Title: OLFM2 Noelin-2, Homo sapiens

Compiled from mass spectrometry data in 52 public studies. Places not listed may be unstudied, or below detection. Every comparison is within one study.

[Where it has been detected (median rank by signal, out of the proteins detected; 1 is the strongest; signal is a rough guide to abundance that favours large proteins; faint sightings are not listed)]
- aqueous humor: #460 of 1500 (2 studies, 340 to 580)
- vitreous humor: #330 of 640 (1 study)
- cerebrospinal fluid: #690 of 1200 (7 studies, 530 to 1100)
- prefrontal cortex: #2300 of 8500 (1 study)
- cerebral cortex: #2900 of 6200 (2 studies, 2700 to 3200)
- iPSC-derived cardiomyocyte differentiation culture: #2500 of 4400 (1 study)
- temporal cortex: #2900 of 5300 (1 study)
- cerebral organoids: #3800 of 6900 (2 studies, 3400 to 4300)
- A2780 cells: #4000 of 7300 (1 study)
- entorhinal cortex: #3300 of 4800 (1 study)
- pancreatic islets: #4000 of 6900 (1 study)
- embryoid bodies: #4700 of 9500 (1 study)
- iPSC-derived dopaminergic neurons: #4600 of 8800 (1 study)
- embryonic stem cells: #4400 of 8100 (2 studies, 3400 to 5500)
- induced pluripotent stem cells: #4600 of 7900 (8 studies, middle half 4500 to 5000)
- U2OS cells: #5100 of 8700 (2 studies, 4900 to 5300)
- D283 Med cells: #6300 of 9600 (1 study)
- iPSC-derived cardiomyocytes: #7100 of 11000 (1 study)

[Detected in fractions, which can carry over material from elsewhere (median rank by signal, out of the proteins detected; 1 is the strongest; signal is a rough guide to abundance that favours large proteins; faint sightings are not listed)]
- cerebral organoids, extracellular vesicles: #150 of 1300 (1 study)
- stem cells from human exfoliated deciduous teeth, culture medium: #380 of 2100 (1 study)
- Man-13 embryonic stem cells, culture medium: #600 of 2300 (1 study)
- angular gyrus, sarkosyl-insoluble fraction: #1900 of 7500 (1 study)

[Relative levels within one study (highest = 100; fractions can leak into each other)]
- induced pluripotent stem cells 100

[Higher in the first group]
- 14 days of differentiation (PBS) vs undifferentiated — human neural stem cells differentiated in culture for 14 days vs human neural stem cells in culture — 2.4-fold (n=3)
- rosiglitazone vs solvent control — adipocytes differentiated in culture from stromal vascular fraction cells of human subcutaneous adipose tissue — 3.4-fold (n=7)
- 10 mM FAC with copper vs untreated — human Huh7 hepatoma cells — 1.5-fold (n=4)
- iPSC 201B7 vs parental dermal fibroblasts — human induced pluripotent stem cells 201B7 vs human dermal fibroblasts HDF1388 in culture — 1.6-fold (n=3)
- passage 0 vs day 17 of differentiation — human induced pluripotent stem cells differentiated into keratinocytes in culture — 1.5-fold (n=5)
- day 3 vs day 0 of neuronal induction, 2D culture — human ReNcell neural stem cells differentiated into neurons — 1.4-fold (n=2)
- day 8 vs day 0 of neuronal induction, 2D culture — human ReNcell neural stem cells differentiated into neurons — 1.8-fold (n=2)
- day 18 vs day 0 of neuronal induction, 2D culture — human ReNcell neural stem cells differentiated into neurons — 2.3-fold (n=2)

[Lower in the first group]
- HSL siRNA knockdown vs control GFP siRNA — conditioned medium of human adipocytes differentiated in culture from adipose-derived stem cells — 1.7-fold (n=8)
- COVID-19 patients vs healthy controls — high-abundance-protein-depleted serum from adult humans — 1.4-fold (n=7)
- embryoid bodies vs iPSCs — embryoid bodies differentiated from human hi12 iPSCs vs human hi12 induced pluripotent stem cells — 1.6-fold (n=3)
- embryoid body differentiation vs undifferentiated stem cells — embryoid bodies differentiated from human HS980 embryonic stem cells vs human HS980 embryonic stem cells — 2.8-fold (n=3)
- induced hepatocytes vs iPSCs, both control — induced hepatocytes differentiated from human iPSCs in culture vs human induced pluripotent stem cells — quantified only in iPSC control (n=5)
- day 1 vs day 0 of neuronal differentiation — H9 human embryonic stem cells differentiating into induced neurons by NGN2 induction — 2.3-fold (n=2)
- day 2 vs day 0 of neuronal differentiation — H9 human embryonic stem cells differentiating into induced neurons by NGN2 induction — 3.4-fold (n=2)
- day 4 vs day 0 of neuronal differentiation — H9 human embryonic stem cells differentiating into induced neurons by NGN2 induction — 2.9-fold (n=2)
- day 6 vs day 0 of neuronal differentiation — H9 human embryonic stem cells differentiating into induced neurons by NGN2 induction — 3.2-fold (n=2); this study has 3 more such comparisons
- day 17 of differentiation vs day 0 — human induced pluripotent stem cells differentiated into keratinocytes in culture — 2.8-fold (n=5)
- day 7 of neuronal differentiation vs undifferentiated iPSCs — human KOLF2.1J iPSCs differentiated into neurons in culture — quantified only in day 0 (n=5)
- day 10 of neuronal differentiation vs undifferentiated iPSCs — human KOLF2.1J iPSCs differentiated into neurons in culture — 1.6-fold (n=5)
- HSV-1 (MOI 1, 5 days) vs mock infection — human iPSC-derived (KOLF2.1J) neurons differentiated for 21 days — 1.6-fold (n=3)
- day 9 of differentiation vs day 0 iPSCs — human Ff-I01 iPSCs differentiated into hepatocyte-like cells in 2D culture — 2.5-fold (n=3)
- day 11 of differentiation vs day 0 iPSCs — human Ff-I01 iPSCs differentiated into hepatocyte-like cells in 2D culture — 3.4-fold (n=3)
- day 13 of differentiation vs day 0 iPSCs — human Ff-I01 iPSCs differentiated into hepatocyte-like cells in 2D culture — 9.3-fold (n=3)
- day 17 of differentiation vs day 0 iPSCs — human Ff-I01 iPSCs differentiated into hepatocyte-like cells in 2D culture — 7.8-fold (n=2)
- day 21 of differentiation vs day 0 iPSCs — human Ff-I01 iPSCs differentiated into hepatocyte-like cells in 2D culture — 6.6-fold (n=3)
- rosiglitazone vs DMSO (8 days) — in vitro differentiated human SGBS adipocytes — 1.9-fold (n=3)
- 10 µM TBBPA vs DMSO (8 days) — in vitro differentiated human SGBS adipocytes — 13-fold (n=4)
- 10 µM TBBPS vs DMSO (8 days) — in vitro differentiated human SGBS adipocytes — 2.1-fold (n=4)
- 10 µM TCBPA vs DMSO (8 days) — in vitro differentiated human SGBS adipocytes — 3.6-fold (n=4)
- differentiation for 10 days vs undifferentiated, wild type — human SH-SY5Y neuroblastoma cells — quantified only in WT undifferentiated (n=3)
- early-onset Alzheimer's disease vs age-matched cognitively unimpaired younger controls — post-mortem middle temporal lobe grey matter from human donors — 2-fold (n=11)
- 2% DMSO vs N2B27 medium without DMSO — human naive pluripotent stem cells differentiated in 2D culture toward trophectoderm — 2-fold
- TBXT-inhibiting DARPin D4 vs control DARPin E3_5, both with non-targeting sgRNA — human UM-Chor1 chordoma cells expressing Cas9 — 3.3-fold (n=3)
- TBXT-inhibiting DARPin D4 vs control DARPin E3_5, both with IGFBP3 knockout — human UM-Chor1 chordoma cells expressing Cas9 — 5.7-fold (n=3)

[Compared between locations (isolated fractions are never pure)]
- HUVECs vs iPSCs — Homo sapiens — quantified only in iPSC (n=3)